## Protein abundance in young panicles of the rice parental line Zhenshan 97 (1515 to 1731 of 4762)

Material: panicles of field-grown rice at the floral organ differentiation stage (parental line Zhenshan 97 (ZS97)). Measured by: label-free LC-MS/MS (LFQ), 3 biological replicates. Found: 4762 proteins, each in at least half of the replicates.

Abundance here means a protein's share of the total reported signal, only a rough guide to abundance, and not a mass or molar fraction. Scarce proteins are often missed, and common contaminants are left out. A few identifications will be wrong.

OsMH_04T0485500.1 (protein argonaute 3): 0.012%; OsMH_08T0241300.3 (glucose-1-phosphate adenylyltransferase small subunit, chloroplastic/amyloplastic isoform X2): 0.012%; OsMH_02T0371400.1 (ras-related protein Rab-2-B): 0.012%; OsMH_11T0072700.2 (DNA polymerase delta catalytic subunit): 0.012%; OsMH_02T0217100.2 (AUGMIN subunit 6): 0.012%; OsMH_03T0227500.1 (U4/U6 small nuclear ribonucleoprotein PRP4-like protein): 0.012%; OsMH_10T0223100.1 (protein STRUBBELIG-RECEPTOR FAMILY 7): 0.012%; OsMH_01T0623100.1 (polypyrimidine tract-binding protein homolog 3 isoform X2): 0.012%; OsMH_04T0371400.1 (glucose-6-phosphate 1-dehydrogenase, cytoplasmic isoform): 0.012%; OsMH_02T0327400.2 (cysteine and histidine-rich domain-containing protein RAR1): 0.012%; OsMH_02T0400900.1 (polyribonucleotide nucleotidyltransferase 2, mitochondrial): 0.012%; OsMH_03T0194200.1 (endoplasmic reticulum-Golgi intermediate compartment protein 3): 0.012%; OsMH_07T0332300.1 (protein disulfide isomerase-like 5-4 isoform X1): 0.012%; OsMH_03T0000900.1 (quinone oxidoreductase): 0.011%; OsMH_08T0395700.1 (phosphoribosylglycinamide formyltransferase, chloroplastic): 0.011%; OsMH_08T0432700.1 (la-related protein 6B): 0.011%; OsMH_11T0139700.1 (dehydrogenase/reductase SDR family member 7 isoform X1): 0.011%; OsMH_07T0426200.1 (probable inactive receptor kinase At5g10020): 0.011%; OsMH_06T0156800.1 (kanadaptin): 0.011%; OsMH_06T0384900.1 (116 kDa U5 small nuclear ribonucleoprotein component): 0.011%; OsMH_03T0569400.1 (5-3 exoribonuclease 4): 0.011%; OsMH_06T0277800.3 (reticulon-like protein B2): 0.011%; OsMH_03T0045000.1 (probable acetyltransferase NATA1-like): 0.011%; OsMH_06T0478000.1 (21 kDa protein): 0.011%; OsMH_08T0239700.1 (histone deacetylase 6): 0.011%; OsMH_03T0620100.1 (transmembrane protein 70, mitochondrial): 0.011%; OsMH_03T0539500.1 (26S proteasome non-ATPase regulatory subunit 10): 0.011%; OsMH_06T0450900.1 (calcium homeostasis endoplasmic reticulum protein): 0.011%; OsMH_02T0033700.1 (splicing factor 3B subunit 3): 0.011%; OsMH_12T0063400.1 (transcription factor PCF3-like): 0.011%.
OsMH_03T0028800.1 (ATP phosphoribosyltransferase, chloroplastic): 0.011%; OsMH_01T0120000.1 (histidinol dehydrogenase, chloroplastic): 0.011%; OsMH_05T0209700.2 (cathepsin B isoform X3): 0.011%; OsMH_09T0329800.1 (ribulose-phosphate 3-epimerase, cytoplasmic isoform): 0.011%; OsMH_02T0351200.4 (calmodulin-binding protein 60 D isoform X1): 0.011%; OsMH_02T0486500.1 (outer envelope membrane protein 7): 0.011%; OsMH_08T0095900.1 (UDP-N-acetylglucosamine diphosphorylase 1): 0.011%; OsMH_05T0396500.1 (protein tesmin/TSO1-like CXC 3 isoform X1): 0.011%; OsMH_06T0347000.1 (heterogeneous nuclear ribonucleoprotein 1): 0.011%; OsMH_03T0045600.1 (4-coumarate--CoA ligase-like 1): 0.011%; OsMH_12T0300800.1 (CTP synthase isoform X1): 0.011%; OsMH_01T0301300.1 (beta-glucosidase 1): 0.011%; OsMH_07T0406900.1 (UDP-arabinopyranose mutase 3): 0.011%; OsMH_08T0089200.2 (KH domain-containing protein At4g18375 isoform X1): 0.011%; OsMH_11T0162700.1 (plant UBX domain-containing protein 11): 0.011%; OsMH_03T0205900.1 (probable LRR receptor-like serine/threonine-protein kinase IRK): 0.011%; OsMH_01T0209500.1 (peroxidase 1): 0.011%; OsMH_03T0238200.2 (10 kDa chaperonin): 0.011%; OsMH_05T0247900.1 (sorting nexin 2A): 0.011%; OsMH_01T0716900.1 (protein kinase PINOID 2): 0.011%; OsMH_05T0437300.1 (ribosomal L1 domain-containing protein 1): 0.011%; OsMH_01T0501200.1 (NADH-quinone oxidoreductase subunit B-like): 0.011%; OsMH_04T0150200.1 (4-hydroxy-tetrahydrodipicolinate synthase 1, chloroplastic): 0.011%; OsMH_04T0325400.1 (ribonuclease P protein subunit p25): 0.011%; OsMH_05T0048300.2 (tubulin gamma-2 chain): 0.011%; OsMH_05T0124400.2 (DNA replication licensing factor MCM6): 0.011%; OsMH_08T0286600.2 (double-stranded RNA-binding protein 4): 0.011%; OsMH_01T0413000.1 (SCY1-like protein 2): 0.011%; OsMH_03T0090200.1 (serine/arginine-rich splicing factor 11): 0.011%; OsMH_01T0628400.1 (patellin-3): 0.011%.
OsMH_09T0038800.1 (probable plastid-lipid-associated protein 2, chloroplastic): 0.011%; OsMH_02T0343400.1 (exosome complex component RRP45A isoform X1): 0.011%; OsMH_10T0378300.1 (inositol-tetrakisphosphate 1-kinase 5): 0.011%; OsMH_04T0557800.2 (glutamine synthetase, chloroplastic): 0.011%; OsMH_03T0095700.2 (MFP1 attachment factor 1): 0.011%; OsMH_07T0052400.1 (phosphatidylglycerol/phosphatidylinositol transfer protein): 0.011%; OsMH_02T0301100.3 (ubiquitin-like modifier-activating enzyme 5 isoform X4): 0.011%; OsMH_06T0494100.2 (phosphopantothenoylcysteine decarboxylase): 0.011%; OsMH_02T0496500.1 (fasciclin-like arabinogalactan protein 1): 0.011%; OsMH_02T0088900.1 (chaperone protein dnaJ 6): 0.011%; OsMH_06T0345400.2 (serine/threonine protein phosphatase 2A 55 kDa regulatory subunit B alpha isoform isoform X2): 0.011%; OsMH_03T0603200.1 (electron transfer flavoprotein subunit alpha, mitochondrial): 0.011%; OsMH_10T0377000.1 (probable ADP-ribosylation factor GTPase-activating protein AGD8): 0.011%; OsMH_06T0216800.11 (dihydrolipoyllysine-residue acetyltransferase component 1 of pyruvate dehydrogenase complex,mitochondrial): 0.011%; OsMH_06T0103000.1 (26.2 kDa heat shock protein, mitochondrial): 0.011%; OsMH_06T0000600.1 (E3 ubiquitin-protein ligase RING1-like): 0.011%; OsMH_04T0469200.2 (secretory carrier-associated membrane protein 6): 0.011%; OsMH_03T0562000.1 (probable tRNA (guanine(26)-N(2))-dimethyltransferase 1): 0.011%; OsMH_12T0076900.3 (tRNA pseudouridine synthase A isoform X1): 0.011%; OsMH_02T0482500.3 (ATP-dependent DNA helicase homolog RECG, chloroplastic isoform X1): 0.011%; OsMH_07T0302200.3 (ubiquinol-cytochrome-c reductase complex assembly factor 1): 0.011%; OsMH_03T0595800.1 (mitochondrial import inner membrane translocase subunit TIM10): 0.011%; OsMH_03T0147300.2 (anthranilate synthase alpha subunit 2, chloroplastic): 0.011%; OsMH_03T0589400.1 (cinnamoyl-CoA reductase 1): 0.011%; OsMH_09T0258500.1 (5-nucleotidase domain-containing protein DDB_G0275467): 0.011%; OsMH_05T0048700.1 (DNA-directed RNA polymerase V subunit 7): 0.011%; OsMH_11T0361300.1 (SEC12-like protein 2): 0.011%; OsMH_07T0071600.1 (pyruvate kinase isozyme A, chloroplastic): 0.011%; OsMH_04T0524100.1 (probable protein phosphatase 2C 45): 0.011%; OsMH_03T0506400.3 (translational activator GCN1): 0.011%.
OsMH_03T0366100.1 (60S ribosomal protein L13-2): 0.011%; OsMH_03T0348100.1 (peroxidase 27): 0.011%; OsMH_09T0324500.1 (ER membrane protein complex subunit 3): 0.011%; OsMH_04T0538300.1 (dolichyl-diphosphooligosaccharide--protein glycosyltransferase subunit STT3B): 0.011%; OsMH_09T0352400.1 (endoglucanase 24): 0.011%; OsMH_02T0481100.1 (histidinol-phosphate aminotransferase, chloroplastic): 0.011%; OsMH_12T0311800.1 (importin subunit beta-1): 0.011%; OsMH_03T0556000.3 (actin-depolymerizing factor 2): 0.011%; OsMH_01T0690300.1 (flowering time control protein FY): 0.011%; OsMH_04T0148500.1 (histone H1): 0.011%; OsMH_09T0328500.1 (leucine--tRNA ligase, cytoplasmic): 0.011%; OsMH_12T0265300.1 (LIM domain-containing protein WLIM1): 0.011%; OsMH_09T0031100.3 (coatomer subunit alpha-3 isoform X1): 0.011%; OsMH_06T0004000.6 (dihydrolipoyllysine-residue acetyltransferase component 3 of pyruvate dehydrogenase complex,mitochondrial isoform X2): 0.011%; OsMH_05T0412100.1 (enoyl-CoA delta isomerase 3): 0.011%; OsMH_04T0020900.1 (LOW QUALITY PROTEIN: tRNA-dihydrouridine(47) synthase): 0.011%; OsMH_01T0395300.1 (serine/threonine protein phosphatase 2A 55 kDa regulatory subunit B beta isoform-like): 0.011%; OsMH_12T0366000.3 (pyridine nucleotide-disulfide oxidoreductase domain-containing protein 2): 0.011%; OsMH_10T0255900.1 (probable cinnamyl alcohol dehydrogenase 3): 0.011%; OsMH_01T0168500.1 (coatomer subunit beta-2): 0.011%; OsMH_07T0083800.2 (plasma membrane ATPase 1): 0.01%; OsMH_06T0429100.1 (glutaredoxin-C8): 0.01%; OsMH_09T0311000.1 (heat shock protein 81-2): 0.01%; OsMH_09T0109500.1 (protein GrpE): 0.01%; OsMH_01T0156600.2 (actin-related protein 6): 0.01%; OsMH_03T0206700.2 (transcription factor RF2b): 0.01%; OsMH_02T0001300.1 (GDSL esterase/lipase EXL3): 0.01%; OsMH_04T0518800.2 (NADPH--cytochrome P450 reductase): 0.01%; OsMH_06T0268500.1 (signal recognition particle 19 kDa protein): 0.01%; OsMH_12T0162500.2 (chromatin modification-related protein MEAF6): 0.01%.
OsMH_06T0044200.2 (DNA repair protein RadA homolog): 0.01%; OsMH_02T0008700.1 (diphosphomevalonate decarboxylase): 0.01%; OsMH_08T0350800.1 (dentin sialophosphoprotein-like, partial): 0.01%; OsMH_03T0228900.1 (mitochondrial fission 1 protein A): 0.01%; OsMH_10T0242400.1 (probable prolyl 4-hydroxylase 7): 0.01%; OsMH_04T0411100.1 (salutaridine reductase isoform X1): 0.01%; OsMH_11T0100900.1 (60S ribosomal protein L10-1): 0.01%; OsMH_03T0046100.6 (RNA-binding protein 39 isoform X1): 0.01%; OsMH_08T0412700.2 (pumilio homolog 5): 0.01%; OsMH_11T0387100.1 (probable LRR receptor-like serine/threonine-protein kinase At4g36180): 0.01%; OsMH_03T0175600.1 (DNA-directed RNA polymerases I and III subunit rpac1): 0.01%; OsMH_03T0139200.2 (chorismate synthase 2, chloroplastic): 0.01%; OsMH_10T0277600.1 (inosine triphosphate pyrophosphatase): 0.01%; OsMH_09T0327100.2 (peptidyl-prolyl cis-trans isomerase FKBP15-1): 0.01%; OsMH_04T0481700.1 (protein ECERIFERUM 26-like): 0.01%; OsMH_12T0269700.1 (zinc finger CCCH domain-containing protein 67): 0.01%; OsMH_10T0291500.1 (3-ketoacyl-CoA synthase 12): 0.01%; OsMH_06T0103400.2 (serine/threonine-protein phosphatase 2A activator): 0.01%; OsMH_09T0374300.1 (transmembrane 9 superfamily member 9): 0.01%; OsMH_01T0541800.1 (subtilisin-like protease SBT2.2): 0.01%; OsMH_03T0607900.1 (protein SPIRAL1-like 1): 0.01%; OsMH_05T0378400.4 (endoplasmic reticulum-Golgi intermediate compartment protein 3): 0.01%; OsMH_10T0206600.3 (pyridoxine/pyridoxamine 5-phosphate oxidase 1, chloroplastic isoform X1): 0.01%; OsMH_03T0174600.1 (6-phosphofructo-2-kinase/fructose-2,6-bisphosphatase isoform X2): 0.01%; OsMH_11T0097300.1 (methylthioribose-1-phosphate isomerase): 0.01%; OsMH_03T0243300.1 (H/ACA ribonucleoprotein complex subunit 4): 0.01%; OsMH_06T0126500.3 (alpha-mannosidase 2): 0.01%; OsMH_11T0227400.1 (receptor protein kinase TMK1): 0.01%; OsMH_03T0026400.1 (bromodomain-containing protein DDB_G0270170): 0.01%; OsMH_02T0532000.1 (prolyl-tRNA synthetase associated domain-containing protein 1): 0.01%.
OsMH_01T0365300.4 (UPF0587 protein C1orf123): 0.01%; OsMH_02T0137100.1 (T-complex protein 1 subunit gamma): 0.01%; OsMH_03T0611000.1 (PTI1-like tyrosine-protein kinase 1): 0.01%; OsMH_01T0553400.1 (NAD(P)H dehydrogenase (quinone) FQR1): 0.01%; OsMH_11T0251100.1 (zinc finger CCCH domain-containing protein 63 isoform X2): 0.01%; OsMH_03T0541600.1 (upstream activation factor subunit UAF30): 0.01%; OsMH_01T0077600.1 (FACT complex subunit SSRP1-A): 0.01%; OsMH_08T0023500.1 (pre-mRNA-splicing factor SLU7): 0.01%; OsMH_06T0384800.1: 0.01%; OsMH_04T0549800.1 (soluble inorganic pyrophosphatase): 0.01%; OsMH_03T0060000.2 (protein kinase 2B, chloroplastic isoform X1): 0.01%; OsMH_03T0605900.1 (ubiquinone biosynthesis monooxygenase COQ6, mitochondrial isoform X1): 0.01%; OsMH_02T0011900.1: 0.01%; OsMH_05T0291200.1 (UDP-sulfoquinovose synthase, chloroplastic): 0.01%; OsMH_04T0430700.3 (serine racemase): 0.01%; OsMH_01T0706100.1 (protein phosphatase 1 regulatory subunit SDS22 isoform X2): 0.01%; OsMH_03T0117600.1 (peroxidase A2): 0.01%; OsMH_08T0424200.1 (transmembrane emp24 domain-containing protein p24beta2): 0.01%; OsMH_07T0381100.1 (probable indole-3-acetic acid-amido synthetase GH3.9): 0.01%; OsMH_08T0398200.1 (pseudouridine-5-phosphate glycosidase isoform X2): 0.01%; OsMH_06T0434900.1 (translation initiation factor IF-2): 0.01%; OsMH_04T0398000.2 (adenosine kinase 2): 0.01%; OsMH_02T0102200.6 (putative coatomer subunit beta-3): 0.0099%; OsMH_07T0356300.1 (glycine-rich RNA-binding protein 4, mitochondrial): 0.0099%; OsMH_11T0382600.2 (1-acyl-sn-glycerol-3-phosphate acyltransferase PLS1): 0.0099%; OsMH_05T0306900.1 (methyl-CpG-binding domain-containing protein 4): 0.0099%; OsMH_05T0075000.3 (ubiquitin-conjugating enzyme E2 2): 0.0099%; OsMH_01T0368300.2 (exonuclease 3-5 domain-containing protein 1): 0.0099%; OsMH_02T0304300.1 (basic salivary proline-rich protein 2): 0.0099%; OsMH_10T0306200.1 (DNA ligase 1): 0.0099%.
OsMH_01T0150200.1 (mediator of RNA polymerase II transcription subunit 27): 0.0099%; OsMH_01T0563400.1 (DNA-(apurinic or apyrimidinic site) lyase, chloroplastic): 0.0099%; OsMH_09T0382500.2 (GDSL esterase/lipase At5g03610): 0.0099%; OsMH_06T0038800.1 (single-stranded DNA-binding protein WHY1, chloroplastic): 0.0098%; OsMH_12T0366800.1 (malate dehydrogenase, glyoxysomal): 0.0098%; OsMH_01T0522500.1 (dihydroorotase, mitochondrial): 0.0098%; OsMH_03T0227400.2: 0.0098%; OsMH_06T0203100.1 (UPF0061 protein AZOSEA38000): 0.0098%; OsMH_03T0534000.1 (tetratricopeptide repeat protein 4 homolog): 0.0098%; OsMH_08T0053100.1 (zinc finger CCCH domain-containing protein 56): 0.0098%; OsMH_07T0232400.1 (BTB/POZ domain-containing protein At5g41330): 0.0097%; OsMH_02T0136200.1 (prefoldin subunit 6): 0.0097%; OsMH_02T0151000.1 (vacuolar protein sorting-associated protein 29): 0.0097%; OsMH_04T0509300.1 (V-type proton ATPase subunit D): 0.0097%; OsMH_05T0463100.1 (TPR repeat-containing thioredoxin TTL1): 0.0097%; OsMH_05T0371600.1 (NADH dehydrogenase [ubiquinone] 1 alpha subcomplex subunit 1): 0.0097%; OsMH_01T0071500.1 (ABC transporter G family member 31): 0.0097%; OsMH_04T0526200.1 (protein SON): 0.0097%; OsMH_07T0459100.1 (60S ribosome subunit biogenesis protein NIP7 homolog): 0.0097%; OsMH_04T0358400.1 (small nuclear ribonucleoprotein Sm D1-like): 0.0097%; OsMH_02T0063100.1 (porphobilinogen deaminase, chloroplastic isoform X1): 0.0097%; OsMH_03T0521800.1 (vacuolar protein sorting-associated protein 51 homolog): 0.0097%; OsMH_06T0004500.1 (putative septum site-determining protein minD homolog, chloroplastic): 0.0097%; OsMH_01T0040800.1 (thylakoid lumenal 15 kDa protein 1, chloroplastic): 0.0097%; OsMH_01T0667200.1 (stearoyl-[acyl-carrier-protein] 9-desaturase 2, chloroplastic): 0.0097%; OsMH_01T0307400.4 (transcription initiation factor TFIID subunit 6): 0.0096%; OsMH_06T0467100.3 (26S proteasome non-ATPase regulatory subunit 2 homolog A isoform X1): 0.0096%; OsMH_06T0008000.1 (eyes absent homolog 4): 0.0096%; OsMH_07T0288400.1 (serine/threonine-protein kinase STY17 isoform X2): 0.0096%; OsMH_07T0451100.2 (ankyrin repeat domain-containing protein 2A): 0.0096%.
OsMH_09T0349000.1 (subtilisin-like protease SBT3.6): 0.0096%; OsMH_04T0021600.1 (peptidyl-prolyl cis-trans isomerase Pin1): 0.0096%; OsMH_03T0624800.1 (la-related protein 1C isoform X1): 0.0096%; OsMH_07T0117200.1 (60S ribosomal protein L24): 0.0096%; OsMH_01T0578100.1 (NADH--cytochrome b5 reductase 1): 0.0096%; OsMH_01T0663700.1 (AP-4 complex subunit epsilon): 0.0095%; OsMH_11T0063100.1 (DExH-box ATP-dependent RNA helicase DExH10): 0.0095%.